## Rattus norvegicus Lrif1 (Ligand dependent nuclear receptor interacting factor 1)

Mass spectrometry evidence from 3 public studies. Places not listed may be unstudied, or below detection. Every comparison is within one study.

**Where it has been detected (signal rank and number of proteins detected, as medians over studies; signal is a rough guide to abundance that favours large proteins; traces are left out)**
- testis [#3700 of 5600 (1 study)]

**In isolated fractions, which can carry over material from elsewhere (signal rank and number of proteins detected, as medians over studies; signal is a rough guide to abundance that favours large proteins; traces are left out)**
- spermatids, manchette [#370 of 1700 (1 study)]

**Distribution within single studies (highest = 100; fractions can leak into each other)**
- fractions of INS-1E cells: nucleus 100, whole 9, membranes 7

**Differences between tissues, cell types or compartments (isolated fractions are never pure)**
- nucleus vs total lysate [Rattus norvegicus INS-1E cells]: 10x higher (n=3)